**DFRA Dihydroflavonol 4-reductase, Arabidopsis thaliana**

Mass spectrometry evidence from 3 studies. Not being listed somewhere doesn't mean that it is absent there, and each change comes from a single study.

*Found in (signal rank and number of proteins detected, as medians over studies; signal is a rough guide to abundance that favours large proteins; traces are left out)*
leaf; rank 1900 of 2800 (1 study)

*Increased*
Arabidopsis thaliana plants | nitrogen starvation vs control with nitrogen, in atg5 knockout | quantified only in atg5 N starvation (n=4)

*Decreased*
15-day-old Arabidopsis thaliana Col-0 seedlings grown on MS agar with 1% sucrose | cycloheximide (24 h) vs no cycloheximide (24 h), wild type | quantified only in WT 24 h (n=5)